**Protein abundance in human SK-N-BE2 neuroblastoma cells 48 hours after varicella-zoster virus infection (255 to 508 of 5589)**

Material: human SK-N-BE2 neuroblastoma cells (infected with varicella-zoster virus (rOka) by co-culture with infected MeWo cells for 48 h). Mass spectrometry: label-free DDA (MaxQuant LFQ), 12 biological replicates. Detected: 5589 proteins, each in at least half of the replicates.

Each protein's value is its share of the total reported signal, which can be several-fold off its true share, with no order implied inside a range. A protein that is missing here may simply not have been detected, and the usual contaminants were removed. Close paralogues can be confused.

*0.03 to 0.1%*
{"Gene": "AARS1", "Description": "Alanine--tRNA ligase, cytoplasmic", "Organism": "Homo sapiens"}
{"Gene": "ABCE1", "Description": "ATP-binding cassette sub-family E member 1", "Organism": "Homo sapiens"}
{"Gene": "ACACA", "Description": "Acetyl-CoA carboxylase 1", "Organism": "Homo sapiens"}
{"Gene": "ACAT1", "Description": "Acetyl-CoA acetyltransferase, mitochondrial", "Organism": "Homo sapiens"}
{"Gene": "ACO2", "Description": "Aconitate hydratase, mitochondrial", "Organism": "Homo sapiens"}
{"Gene": "ACTC1/ACTA1/ACTA2/…", "Description": "Actin, alpha cardiac muscle 1", "Organism": "Homo sapiens"}
{"Gene": "ADAR", "Description": "Double-stranded RNA-specific adenosine deaminase", "Organism": "Homo sapiens"}
{"Gene": "AHNAK", "Description": "Neuroblast differentiation-associated protein AHNAK", "Organism": "Homo sapiens"}
{"Gene": "AHSA1", "Description": "Activator of 90 kDa heat shock protein ATPase homolog 1", "Organism": "Homo sapiens"}
{"Gene": "AKAP12", "Description": "A-kinase anchor protein 12", "Organism": "Homo sapiens"}
{"Gene": "AKR1B1", "Description": "Aldo-keto reductase family 1 member B1", "Organism": "Homo sapiens"}
{"Gene": "ALDH18A1", "Description": "Delta-1-pyrroline-5-carboxylate synthase", "Organism": "Homo sapiens"}
{"Gene": "ALYREF", "Description": "THO complex subunit 4", "Organism": "Homo sapiens"}
{"Gene": "ANP32A", "Description": "Acidic leucine-rich nuclear phosphoprotein 32 family member A", "Organism": "Homo sapiens"}
{"Gene": "AP2B1", "Description": "AP-2 complex subunit beta", "Organism": "Homo sapiens"}
{"Gene": "ARF1/ARF3", "Description": "ADP-ribosylation factor 1", "Organism": "Homo sapiens"}
{"Gene": "ARHGDIA", "Description": "Rho GDP-dissociation inhibitor 1", "Organism": "Homo sapiens"}
{"Gene": "ATAD2", "Description": "ATPase family AAA domain-containing protein 2", "Organism": "Homo sapiens"}
{"Gene": "ATP1A1", "Description": "Sodium/potassium-transporting ATPase subunit alpha-1", "Organism": "Homo sapiens"}
{"Gene": "ATP2A2", "Description": "Sarcoplasmic/endoplasmic reticulum calcium ATPase 2", "Organism": "Homo sapiens"}
{"Gene": "BANF1", "Description": "Barrier-to-autointegration factor", "Organism": "Homo sapiens"}
{"Gene": "BAZ1B", "Description": "Tyrosine-protein kinase BAZ1B", "Organism": "Homo sapiens"}
{"Gene": "C1QBP", "Description": "Complement component 1 Q subcomponent-binding protein, mitochondrial", "Organism": "Homo sapiens"}
{"Gene": "CACYBP", "Description": "Calcyclin-binding protein", "Organism": "Homo sapiens"}
{"Gene": "CAND1", "Description": "Cullin-associated NEDD8-dissociated protein 1", "Organism": "Homo sapiens"}
{"Gene": "CAP1", "Description": "Adenylyl cyclase-associated protein 1", "Organism": "Homo sapiens"}
{"Gene": "CCAR2", "Description": "Cell cycle and apoptosis regulator protein 2", "Organism": "Homo sapiens"}
{"Gene": "CHORDC1", "Description": "Cysteine and histidine-rich domain-containing protein 1", "Organism": "Homo sapiens"}
{"Gene": "CKAP5", "Description": "Cytoskeleton-associated protein 5", "Organism": "Homo sapiens"}
{"Gene": "CLIC1", "Description": "Chloride intracellular channel protein 1", "Organism": "Homo sapiens"}
{"Gene": "CNTN1", "Description": "Contactin-1", "Organism": "Homo sapiens"}
{"Gene": "COPA", "Description": "Coatomer subunit alpha", "Organism": "Homo sapiens"}
{"Gene": "COPB1", "Description": "Coatomer subunit beta", "Organism": "Homo sapiens"}
{"Gene": "COX4I1", "Description": "Cytochrome c oxidase subunit 4 isoform 1, mitochondrial", "Organism": "Homo sapiens"}
{"Gene": "CRMP1", "Description": "Dihydropyrimidinase-related protein 1", "Organism": "Homo sapiens"}
{"Gene": "CS", "Description": "Citrate synthase, mitochondrial", "Organism": "Homo sapiens"}
{"Gene": "CSDE1", "Description": "Cold shock domain-containing protein E1", "Organism": "Homo sapiens"}
{"Gene": "DDX1", "Description": "ATP-dependent RNA helicase DDX1", "Organism": "Homo sapiens"}
{"Gene": "DDX24", "Description": "ATP-dependent RNA helicase DDX24", "Organism": "Homo sapiens"}
{"Gene": "DDX6", "Description": "Probable ATP-dependent RNA helicase DDX6", "Organism": "Homo sapiens"}
{"Gene": "DKC1", "Description": "H/ACA ribonucleoprotein complex subunit DKC1", "Organism": "Homo sapiens"}
{"Gene": "DNAJA1", "Description": "DnaJ homolog subfamily A member 1", "Organism": "Homo sapiens"}
{"Gene": "DNAJB1", "Description": "DnaJ homolog subfamily B member 1", "Organism": "Homo sapiens"}
{"Gene": "DNMT1", "Description": "DNA (cytosine-5)-methyltransferase 1", "Organism": "Homo sapiens"}
{"Gene": "DUT", "Description": "Deoxyuridine 5'-triphosphate nucleotidohydrolase, mitochondrial", "Organism": "Homo sapiens"}
{"Gene": "DYNLL1", "Description": "Dynein light chain 1, cytoplasmic", "Organism": "Homo sapiens"}
{"Gene": "EEF1A2", "Description": "Elongation factor 1-alpha 2", "Organism": "Homo sapiens"}
{"Gene": "EEF1B2", "Description": "Elongation factor 1-beta", "Organism": "Homo sapiens"}
{"Gene": "EFTUD2", "Description": "116 kDa U5 small nuclear ribonucleoprotein component", "Organism": "Homo sapiens"}
{"Gene": "EIF2S1", "Description": "Eukaryotic translation initiation factor 2 subunit 1", "Organism": "Homo sapiens"}
{"Gene": "EIF2S3/EIF2S3B", "Description": "Eukaryotic translation initiation factor 2 subunit 3", "Organism": "Homo sapiens"}
{"Gene": "EIF3B", "Description": "Eukaryotic translation initiation factor 3 subunit B", "Organism": "Homo sapiens"}
{"Gene": "EIF3C/EIF3CL", "Description": "Eukaryotic translation initiation factor 3 subunit C", "Organism": "Homo sapiens"}
{"Gene": "EIF3E", "Description": "Eukaryotic translation initiation factor 3 subunit E", "Organism": "Homo sapiens"}
{"Gene": "EIF3L", "Description": "Eukaryotic translation initiation factor 3 subunit L", "Organism": "Homo sapiens"}
{"Gene": "EIF4G1", "Description": "Eukaryotic translation initiation factor 4 gamma 1", "Organism": "Homo sapiens"}
{"Gene": "ELAVL1", "Description": "ELAV-like protein 1", "Organism": "Homo sapiens"}
{"Gene": "ELAVL4", "Description": "ELAV-like protein 4", "Organism": "Homo sapiens"}
{"Gene": "EML4", "Description": "Echinoderm microtubule-associated protein-like 4", "Organism": "Homo sapiens"}
{"Gene": "FARSA", "Description": "Phenylalanine--tRNA ligase alpha subunit", "Organism": "Homo sapiens"}
{"Gene": "FARSB", "Description": "Phenylalanine--tRNA ligase beta subunit", "Organism": "Homo sapiens"}
{"Gene": "FBL", "Description": "rRNA 2'-O-methyltransferase fibrillarin", "Organism": "Homo sapiens"}
{"Gene": "FH", "Description": "Fumarate hydratase, mitochondrial", "Organism": "Homo sapiens"}
{"Gene": "FUBP1", "Description": "Far upstream element-binding protein 1", "Organism": "Homo sapiens"}
{"Gene": "G3BP1", "Description": "Ras GTPase-activating protein-binding protein 1", "Organism": "Homo sapiens"}
{"Gene": "GARS1", "Description": "Glycine--tRNA ligase", "Organism": "Homo sapiens"}
{"Gene": "GCN1", "Description": "Stalled ribosome sensor GCN1", "Organism": "Homo sapiens"}
{"Gene": "GLO1", "Description": "Lactoylglutathione lyase", "Organism": "Homo sapiens"}
{"Gene": "gM", "Description": "Envelope glycoprotein M", "Organism": "Varicella-zoster virus"}
{"Gene": "GNB1", "Description": "Guanine nucleotide-binding protein G(I)/G(S)/G(T) subunit beta-1", "Organism": "Homo sapiens"}
{"Gene": "GPI", "Description": "Glucose-6-phosphate isomerase", "Organism": "Homo sapiens"}
{"Gene": "GTF2I", "Description": "General transcription factor II-I", "Organism": "Homo sapiens"}
{"Gene": "GTPBP4", "Description": "GTP-binding protein 4", "Organism": "Homo sapiens"}
{"Gene": "H1-10", "Description": "Histone H1.10", "Organism": "Homo sapiens"}
{"Gene": "H2BC21", "Description": "Histone H2B type 2-E", "Organism": "Homo sapiens"}
{"Gene": "H3-3A", "Description": "Histone H3.3", "Organism": "Homo sapiens"}
{"Gene": "H3-7", "Description": "Histone H3-7", "Organism": "Homo sapiens"}
{"Gene": "HADHB", "Description": "Trifunctional enzyme subunit beta, mitochondrial", "Organism": "Homo sapiens"}
{"Gene": "HDAC2", "Description": "Histone deacetylase 2", "Organism": "Homo sapiens"}
{"Gene": "HDGF", "Description": "Hepatoma-derived growth factor", "Organism": "Homo sapiens"}
{"Gene": "HEATR1", "Description": "HEAT repeat-containing protein 1", "Organism": "Homo sapiens"}
{"Gene": "HINT1", "Description": "Adenosine 5'-monophosphoramidase HINT1", "Organism": "Homo sapiens"}
{"Gene": "HK1", "Description": "Hexokinase-1", "Organism": "Homo sapiens"}
{"Gene": "HNRNPAB", "Description": "Heterogeneous nuclear ribonucleoprotein A/B", "Organism": "Homo sapiens"}
{"Gene": "HNRNPDL", "Description": "Heterogeneous nuclear ribonucleoprotein D-like", "Organism": "Homo sapiens"}
{"Gene": "HNRNPF", "Description": "Heterogeneous nuclear ribonucleoprotein F", "Organism": "Homo sapiens"}
{"Gene": "HNRNPH3", "Description": "Heterogeneous nuclear ribonucleoprotein H3", "Organism": "Homo sapiens"}
{"Gene": "HNRNPUL2", "Description": "Heterogeneous nuclear ribonucleoprotein U-like protein 2", "Organism": "Homo sapiens"}
{"Gene": "HP1BP3", "Description": "Heterochromatin protein 1-binding protein 3", "Organism": "Homo sapiens"}
{"Gene": "HSD17B10", "Description": "3-hydroxyacyl-CoA dehydrogenase type-2", "Organism": "Homo sapiens"}
{"Gene": "HSPA6", "Description": "Heat shock 70 kDa protein 6", "Organism": "Homo sapiens"}
{"Gene": "HSPB1", "Description": "Heat shock protein beta-1", "Organism": "Homo sapiens"}
{"Gene": "IMMT", "Description": "MICOS complex subunit MIC60", "Organism": "Homo sapiens"}
{"Gene": "IMPDH2", "Description": "Inosine-5'-monophosphate dehydrogenase 2", "Organism": "Homo sapiens"}
{"Gene": "IPO4", "Description": "Importin-4", "Organism": "Homo sapiens"}
{"Gene": "IPO5", "Description": "Importin-5", "Organism": "Homo sapiens"}
{"Gene": "IPO7", "Description": "Importin-7", "Organism": "Homo sapiens"}
{"Gene": "KHDRBS1", "Description": "KH domain-containing, RNA-binding, signal transduction-associated protein 1", "Organism": "Homo sapiens"}
{"Gene": "KIF21A", "Description": "Kinesin-like protein KIF21A", "Organism": "Homo sapiens"}
{"Gene": "KIF5B", "Description": "Kinesin-1 heavy chain", "Organism": "Homo sapiens"}
{"Gene": "KTN1", "Description": "Kinectin", "Organism": "Homo sapiens"}
{"Gene": "LARS1", "Description": "Leucine--tRNA ligase, cytoplasmic", "Organism": "Homo sapiens"}
{"Gene": "LGALS1", "Description": "Galectin-1", "Organism": "Homo sapiens"}
{"Gene": "LONP1", "Description": "Lon protease homolog, mitochondrial", "Organism": "Homo sapiens"}
{"Gene": "LRRC59", "Description": "Leucine-rich repeat-containing protein 59", "Organism": "Homo sapiens"}
{"Gene": "MACROH2A2", "Description": "Core histone macro-H2A.2", "Organism": "Homo sapiens"}
{"Gene": "MAP2", "Description": "Microtubule-associated protein 2", "Organism": "Homo sapiens"}
{"Gene": "MARCKS", "Description": "Myristoylated alanine-rich C-kinase substrate", "Organism": "Homo sapiens"}
{"Gene": "MARS1", "Description": "Methionine--tRNA ligase, cytoplasmic", "Organism": "Homo sapiens"}
{"Gene": "MDH1", "Description": "Malate dehydrogenase, cytoplasmic", "Organism": "Homo sapiens"}
{"Gene": "MIF", "Description": "Macrophage migration inhibitory factor", "Organism": "Homo sapiens"}
{"Gene": "MTA2", "Description": "Metastasis-associated protein MTA2", "Organism": "Homo sapiens"}
{"Gene": "MTCH2", "Description": "Mitochondrial carrier homolog 2", "Organism": "Homo sapiens"}
{"Gene": "MYBBP1A", "Description": "Myb-binding protein 1A", "Organism": "Homo sapiens"}
{"Gene": "MYO1B", "Description": "Unconventional myosin-Ib", "Organism": "Homo sapiens"}
{"Gene": "NAP1L1", "Description": "Nucleosome assembly protein 1-like 1", "Organism": "Homo sapiens"}
{"Gene": "NCAM1", "Description": "Neural cell adhesion molecule 1", "Organism": "Homo sapiens"}
{"Gene": "NOLC1", "Description": "Nucleolar and coiled-body phosphoprotein 1", "Organism": "Homo sapiens"}
{"Gene": "NOP56", "Description": "Nucleolar protein 56", "Organism": "Homo sapiens"}
{"Gene": "NOP58", "Description": "Nucleolar protein 58", "Organism": "Homo sapiens"}
{"Gene": "NUDC", "Description": "Nuclear migration protein nudC", "Organism": "Homo sapiens"}
{"Gene": "OLA1", "Description": "Obg-like ATPase 1", "Organism": "Homo sapiens"}
{"Gene": "ORF10", "Description": "Tegument protein VP16 homolog", "Organism": "Varicella-zoster virus"}
{"Gene": "ORF21", "Description": "ORF21", "Organism": "Varicella-zoster virus"}
{"Gene": "ORF22", "Description": "Large tegument protein deneddylase", "Organism": "Varicella-zoster virus"}
{"Gene": "ORF24", "Description": "ORF24", "Organism": "Varicella-zoster virus"}
{"Gene": "ORF34", "Description": "ORF34", "Organism": "Varicella-zoster virus"}
{"Gene": "ORF44", "Description": "ORF44", "Organism": "Varicella-zoster virus"}
{"Gene": "ORF59", "Description": "Uracil-DNA glycosylase", "Organism": "Varicella-zoster virus"}
{"Gene": "ORF66", "Description": "non-specific serine/threonine protein kinase", "Organism": "Varicella-zoster virus"}
{"Gene": "PARK7", "Description": "Parkinson disease protein 7", "Organism": "Homo sapiens"}
{"Gene": "PC", "Description": "Pyruvate carboxylase, mitochondrial", "Organism": "Homo sapiens"}
{"Gene": "PCBP1", "Description": "Poly(rC)-binding protein 1", "Organism": "Homo sapiens"}
{"Gene": "PDCD11", "Description": "Protein RRP5 homolog", "Organism": "Homo sapiens"}
{"Gene": "PFAS", "Description": "Phosphoribosylformylglycinamidine synthase", "Organism": "Homo sapiens"}
{"Gene": "PFKM", "Description": "ATP-dependent 6-phosphofructokinase, muscle type", "Organism": "Homo sapiens"}
{"Gene": "PGD", "Description": "6-phosphogluconate dehydrogenase, decarboxylating", "Organism": "Homo sapiens"}
{"Gene": "PHB2", "Description": "Prohibitin-2", "Organism": "Homo sapiens"}
{"Gene": "PNP", "Description": "Purine nucleoside phosphorylase", "Organism": "Homo sapiens"}
{"Gene": "PPIB", "Description": "Peptidyl-prolyl cis-trans isomerase B", "Organism": "Homo sapiens"}
{"Gene": "PPP1CB", "Description": "Serine/threonine-protein phosphatase PP1-beta catalytic subunit", "Organism": "Homo sapiens"}
{"Gene": "PRDX3", "Description": "Thioredoxin-dependent peroxide reductase, mitochondrial", "Organism": "Homo sapiens"}
{"Gene": "PRDX4", "Description": "Peroxiredoxin-4", "Organism": "Homo sapiens"}
{"Gene": "PRKCSH", "Description": "Glucosidase 2 subunit beta", "Organism": "Homo sapiens"}
{"Gene": "PRMT1", "Description": "Protein arginine N-methyltransferase 1", "Organism": "Homo sapiens"}
{"Gene": "PRPF19", "Description": "Pre-mRNA-processing factor 19", "Organism": "Homo sapiens"}
{"Gene": "PSIP1", "Description": "PC4 and SFRS1-interacting protein", "Organism": "Homo sapiens"}
{"Gene": "PSMA5", "Description": "Proteasome subunit alpha type-5", "Organism": "Homo sapiens"}
{"Gene": "PSMA7", "Description": "Proteasome subunit alpha type-7", "Organism": "Homo sapiens"}
{"Gene": "PSMC2", "Description": "26S proteasome regulatory subunit 7", "Organism": "Homo sapiens"}
{"Gene": "PSMC4", "Description": "26S proteasome regulatory subunit 6B", "Organism": "Homo sapiens"}
{"Gene": "PSMD1", "Description": "26S proteasome non-ATPase regulatory subunit 1", "Organism": "Homo sapiens"}
{"Gene": "PSMD11", "Description": "26S proteasome non-ATPase regulatory subunit 11", "Organism": "Homo sapiens"}
{"Gene": "PSMD2", "Description": "26S proteasome non-ATPase regulatory subunit 2", "Organism": "Homo sapiens"}
{"Gene": "PSMD3", "Description": "26S proteasome non-ATPase regulatory subunit 3", "Organism": "Homo sapiens"}
{"Gene": "PTGES3", "Description": "Prostaglandin E synthase 3", "Organism": "Homo sapiens"}
{"Gene": "PTMA", "Description": "Prothymosin alpha", "Organism": "Homo sapiens"}
{"Gene": "PUF60", "Description": "Poly(U)-binding-splicing factor PUF60", "Organism": "Homo sapiens"}
{"Gene": "PYCR1", "Description": "Pyrroline-5-carboxylate reductase 1, mitochondrial", "Organism": "Homo sapiens"}
{"Gene": "RAB1A", "Description": "Ras-related protein Rab-1A", "Organism": "Homo sapiens"}
{"Gene": "RAB6A", "Description": "Ras-related protein Rab-6A", "Organism": "Homo sapiens"}
{"Gene": "RAB7A", "Description": "Ras-related protein Rab-7a", "Organism": "Homo sapiens"}
{"Gene": "RAD50", "Description": "DNA repair protein RAD50", "Organism": "Homo sapiens"}
{"Gene": "RALY", "Description": "RNA-binding protein Raly", "Organism": "Homo sapiens"}
{"Gene": "RANBP1", "Description": "Ran-specific GTPase-activating protein", "Organism": "Homo sapiens"}
{"Gene": "RANBP2", "Description": "E3 SUMO-protein ligase RanBP2", "Organism": "Homo sapiens"}
{"Gene": "RANGAP1", "Description": "Ran GTPase-activating protein 1", "Organism": "Homo sapiens"}
{"Gene": "RARS1", "Description": "Arginine--tRNA ligase, cytoplasmic", "Organism": "Homo sapiens"}
{"Gene": "RBM14", "Description": "RNA-binding protein 14", "Organism": "Homo sapiens"}
{"Gene": "RBM4", "Description": "RNA-binding protein 4", "Organism": "Homo sapiens"}
{"Gene": "RBP1", "Description": "Retinol-binding protein 1", "Organism": "Homo sapiens"}
{"Gene": "RCC2", "Description": "Protein RCC2", "Organism": "Homo sapiens"}
{"Gene": "RIR2", "Description": "Ribonucleoside-diphosphate reductase small subunit", "Organism": "Varicella-zoster virus"}
{"Gene": "RPL11", "Description": "Large ribosomal subunit protein uL5", "Organism": "Homo sapiens"}
{"Gene": "RPL12", "Description": "Large ribosomal subunit protein uL11", "Organism": "Homo sapiens"}
{"Gene": "RPL13A", "Description": "Large ribosomal subunit protein uL13", "Organism": "Homo sapiens"}
{"Gene": "RPL14", "Description": "Large ribosomal subunit protein eL14", "Organism": "Homo sapiens"}
{"Gene": "RPL15", "Description": "Large ribosomal subunit protein eL15", "Organism": "Homo sapiens"}
{"Gene": "RPL17", "Description": "Large ribosomal subunit protein uL22", "Organism": "Homo sapiens"}
{"Gene": "RPL18", "Description": "Large ribosomal subunit protein eL18", "Organism": "Homo sapiens"}
{"Gene": "RPL18A", "Description": "Large ribosomal subunit protein eL20", "Organism": "Homo sapiens"}
{"Gene": "RPL19", "Description": "Large ribosomal subunit protein eL19", "Organism": "Homo sapiens"}
{"Gene": "RPL21", "Description": "Large ribosomal subunit protein eL21", "Organism": "Homo sapiens"}
{"Gene": "RPL22", "Description": "Large ribosomal subunit protein eL22", "Organism": "Homo sapiens"}
{"Gene": "RPL23", "Description": "Large ribosomal subunit protein uL14", "Organism": "Homo sapiens"}
{"Gene": "RPL24", "Description": "Large ribosomal subunit protein eL24", "Organism": "Homo sapiens"}
{"Gene": "RPL26", "Description": "Large ribosomal subunit protein uL24", "Organism": "Homo sapiens"}
{"Gene": "RPL27A", "Description": "Large ribosomal subunit protein uL15", "Organism": "Homo sapiens"}
{"Gene": "RPL30", "Description": "Large ribosomal subunit protein eL30", "Organism": "Homo sapiens"}
{"Gene": "RPL31", "Description": "Large ribosomal subunit protein eL31", "Organism": "Homo sapiens"}
{"Gene": "RPL32", "Description": "Large ribosomal subunit protein eL32", "Organism": "Homo sapiens"}
{"Gene": "RPL35", "Description": "Large ribosomal subunit protein uL29", "Organism": "Homo sapiens"}
{"Gene": "RPL9", "Description": "Large ribosomal subunit protein uL6", "Organism": "Homo sapiens"}
{"Gene": "RPN2", "Description": "Dolichyl-diphosphooligosaccharide--protein glycosyltransferase subunit 2", "Organism": "Homo sapiens"}
{"Gene": "RPS10", "Description": "", "Organism": "Homo sapiens"}
{"Gene": "RPS12", "Description": "Small ribosomal subunit protein eS12", "Organism": "Homo sapiens"}
{"Gene": "RPS13", "Description": "Small ribosomal subunit protein uS15", "Organism": "Homo sapiens"}
{"Gene": "RPS14", "Description": "Small ribosomal subunit protein uS11", "Organism": "Homo sapiens"}
{"Gene": "RPS15", "Description": "Small ribosomal subunit protein uS19", "Organism": "Homo sapiens"}
{"Gene": "RPS15A", "Description": "Small ribosomal subunit protein uS8", "Organism": "Homo sapiens"}
{"Gene": "RPS17", "Description": "Small ribosomal subunit protein eS17", "Organism": "Homo sapiens"}
{"Gene": "RPS19", "Description": "Small ribosomal subunit protein eS19", "Organism": "Homo sapiens"}
{"Gene": "RPS20", "Description": "Small ribosomal subunit protein uS10", "Organism": "Homo sapiens"}
{"Gene": "RPS25", "Description": "Small ribosomal subunit protein eS25", "Organism": "Homo sapiens"}
{"Gene": "RPS5", "Description": "Small ribosomal subunit protein uS7", "Organism": "Homo sapiens"}
{"Gene": "RPS6", "Description": "Small ribosomal subunit protein eS6", "Organism": "Homo sapiens"}
{"Gene": "RSL1D1", "Description": "Ribosomal L1 domain-containing protein 1", "Organism": "Homo sapiens"}
{"Gene": "RTCB", "Description": "RNA-splicing ligase RtcB homolog", "Organism": "Homo sapiens"}
{"Gene": "SAFB", "Description": "Scaffold attachment factor B1", "Organism": "Homo sapiens"}
{"Gene": "SARS1", "Description": "Serine--tRNA ligase, cytoplasmic", "Organism": "Homo sapiens"}
{"Gene": "SDHA", "Description": "Succinate dehydrogenase [ubiquinone] flavoprotein subunit, mitochondrial", "Organism": "Homo sapiens"}
{"Gene": "SEPTIN9", "Description": "Septin-9", "Organism": "Homo sapiens"}
{"Gene": "SF3A1", "Description": "Splicing factor 3A subunit 1", "Organism": "Homo sapiens"}
{"Gene": "SF3B3", "Description": "Splicing factor 3B subunit 3", "Organism": "Homo sapiens"}
{"Gene": "SHMT2", "Description": "Serine hydroxymethyltransferase, mitochondrial", "Organism": "Homo sapiens"}
{"Gene": "SLC25A3", "Description": "Solute carrier family 25 member 3", "Organism": "Homo sapiens"}
{"Gene": "SLC3A2", "Description": "Amino acid transporter heavy chain SLC3A2", "Organism": "Homo sapiens"}
{"Gene": "SMARCA4", "Description": "SWI/SNF-related matrix-associated actin-dependent regulator of chromatin subfamily A member 4", "Organism": "Homo sapiens"}
{"Gene": "SMC1A", "Description": "Structural maintenance of chromosomes protein 1A", "Organism": "Homo sapiens"}
{"Gene": "SMC3", "Description": "Structural maintenance of chromosomes protein 3", "Organism": "Homo sapiens"}
{"Gene": "SMC4", "Description": "Structural maintenance of chromosomes protein 4", "Organism": "Homo sapiens"}
{"Gene": "SND1", "Description": "Staphylococcal nuclease domain-containing protein 1", "Organism": "Homo sapiens"}
{"Gene": "SNRNP70", "Description": "U1 small nuclear ribonucleoprotein 70 kDa", "Organism": "Homo sapiens"}
{"Gene": "SOD1", "Description": "Superoxide dismutase [Cu-Zn]", "Organism": "Homo sapiens"}
{"Gene": "SRRM2", "Description": "Serine/arginine repetitive matrix protein 2", "Organism": "Homo sapiens"}
{"Gene": "SRRT", "Description": "Serrate RNA effector molecule homolog", "Organism": "Homo sapiens"}
{"Gene": "SRSF3", "Description": "Serine/arginine-rich splicing factor 3", "Organism": "Homo sapiens"}
{"Gene": "SRSF6", "Description": "Serine/arginine-rich splicing factor 6", "Organism": "Homo sapiens"}
{"Gene": "SRSF7", "Description": "Serine/arginine-rich splicing factor 7", "Organism": "Homo sapiens"}
{"Gene": "SSRP1", "Description": "FACT complex subunit SSRP1", "Organism": "Homo sapiens"}
{"Gene": "ST13/ST13P4/ST13P5", "Description": "Hsc70-interacting protein", "Organism": "Homo sapiens"}
{"Gene": "STMN1", "Description": "Stathmin", "Organism": "Homo sapiens"}
{"Gene": "STRAP", "Description": "Serine-threonine kinase receptor-associated protein", "Organism": "Homo sapiens"}
{"Gene": "SUPT16H", "Description": "FACT complex subunit SPT16", "Organism": "Homo sapiens"}
{"Gene": "SYNCRIP", "Description": "Heterogeneous nuclear ribonucleoprotein Q", "Organism": "Homo sapiens"}
{"Gene": "TAGLN2", "Description": "Transgelin-2", "Organism": "Homo sapiens"}
{"Gene": "TARS1", "Description": "Threonine--tRNA ligase 1, cytoplasmic", "Organism": "Homo sapiens"}
{"Gene": "TFRC", "Description": "Transferrin receptor protein 1", "Organism": "Homo sapiens"}
{"Gene": "THRAP3", "Description": "Thyroid hormone receptor-associated protein 3", "Organism": "Homo sapiens"}
{"Gene": "TLN1", "Description": "Talin-1", "Organism": "Homo sapiens"}
{"Gene": "TMPO", "Description": "Lamina-associated polypeptide 2, isoform alpha", "Organism": "Homo sapiens"}
{"Gene": "TNPO1", "Description": "Transportin-1", "Organism": "Homo sapiens"}
{"Gene": "TOMM70", "Description": "Mitochondrial import receptor subunit TOM70", "Organism": "Homo sapiens"}
{"Gene": "TOP1", "Description": "DNA topoisomerase 1", "Organism": "Homo sapiens"}
{"Gene": "TPM4", "Description": "Tropomyosin alpha-4 chain", "Organism": "Homo sapiens"}
{"Gene": "TRIM28", "Description": "Transcription intermediary factor 1-beta", "Organism": "Homo sapiens"}
{"Gene": "TUBA1A", "Description": "Tubulin alpha-1A chain", "Organism": "Homo sapiens"}
{"Gene": "TXN", "Description": "Thioredoxin", "Organism": "Homo sapiens"}
{"Gene": "UPF1", "Description": "Regulator of nonsense transcripts 1", "Organism": "Homo sapiens"}
{"Gene": "VDAC1", "Description": "Non-selective voltage-gated ion channel VDAC1", "Organism": "Homo sapiens"}
{"Gene": "VDAC3", "Description": "Non-selective voltage-gated ion channel VDAC3", "Organism": "Homo sapiens"}
{"Gene": "XPO1", "Description": "Exportin-1", "Organism": "Homo sapiens"}
{"Gene": "XPO5", "Description": "Exportin-5", "Organism": "Homo sapiens"}
{"Gene": "YARS1", "Description": "Tyrosine--tRNA ligase, cytoplasmic", "Organism": "Homo sapiens"}